## Caenorhabditis elegans CELE_F55D12.2 CRAL-TRIO domain-containing protein

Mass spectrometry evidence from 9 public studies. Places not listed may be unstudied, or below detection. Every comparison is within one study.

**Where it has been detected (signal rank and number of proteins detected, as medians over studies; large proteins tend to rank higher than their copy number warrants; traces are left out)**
young adult  no. 1900 of 5200 (2 studies, 1600 to 2100)
whole organism  no. 3200 of 4900 (2 studies, 2800 to 3700)
whole animal  no. 3700 of 5500 (2 studies, 3300 to 4200)

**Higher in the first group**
UV-B (60 mJ/cm2, 6 h) vs mock treatment — whole L1 larvae of Caenorhabditis elegans (wild type N2) — 1.8× (n=5)
200 µg/mL silica nanoparticles vs water mock control — whole 4-day-old adult Caenorhabditis elegans EG1285 unc-47p::GFP GABAergic reporter worms — 2.8× (n=6)

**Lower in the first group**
added Sip1 vs no added chaperone — insoluble fraction of lysate from non-synchronized hsp-17 deletion Caenorhabditis elegans heated at 37 °C — 2× (n=4)
cisplatin (300 ug/ml, 6 h) vs untreated — 1-day-old adult Caenorhabditis elegans wild-type worms — 1.3× (n=4)

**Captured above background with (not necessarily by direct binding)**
Sip1 pull-down vs pre-immune serum control, at 37 °C — antiserum co-immunoprecipitations from lysate of mixed-stage Caenorhabditis elegans worms — quantified only in Sip1 37 °C (n=3)
Hsp16.2 pull-down vs pre-immune serum control, at 37 °C — antiserum co-immunoprecipitations from lysate of mixed-stage Caenorhabditis elegans worms — quantified only in Hsp16.2 37 °C (n=3)